## COL6A3 – Collagen type VI alpha 3 chain, Equus caballus

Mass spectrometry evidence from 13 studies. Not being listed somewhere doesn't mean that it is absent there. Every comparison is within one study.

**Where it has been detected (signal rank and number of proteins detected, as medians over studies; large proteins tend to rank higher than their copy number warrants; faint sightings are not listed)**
• dental pulp; rank 6 of 880 (1 study)
• articular cartilage; rank 12 of 3000 (1 study)
• deep digital flexor tendon; rank 14 of 3900 (1 study)
• superficial digital flexor tendon; rank 19 of 4600 (1 study)
• common digital extensor tendon; rank 19 of 3800 (1 study)
• right ventricle; rank 110 of 4600 (1 study)
• myofibroblasts; rank 100 of 3200 (1 study)
• synovial fluid; rank 78 of 670 (1 study)
• blood serum; rank 61 of 110 (1 study)
• endometrium; rank 320 of 2000 (1 study)
• left atrium; rank 630 of 3100 (3 studies, 170 to 1300)
• left ventricle; rank 850 of 3600 (2 studies, 110 to 1600)
• right atrium; rank 940 of 3900 (2 studies, 190 to 1700)

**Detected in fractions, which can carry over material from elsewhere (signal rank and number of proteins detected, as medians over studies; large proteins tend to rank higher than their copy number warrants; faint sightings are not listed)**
• superficial digital flexor tendon, interfascicular matrix; rank 3 of 370 (1 study)
• superficial digital flexor tendon, fascicles; rank 3 of 230 (1 study)
• co-culture, culture medium; rank 6 of 600 (1 study)
• myofibroblasts, culture medium; rank 18 of 610 (1 study)
• blood plasma, depleted of abundant proteins; rank 69 of 930 (1 study)
• endometrial mesenchymal stem cells, culture medium; rank 44 of 230 (1 study)
• synovial fluid, depleted of abundant proteins; rank 82 of 280 (1 study)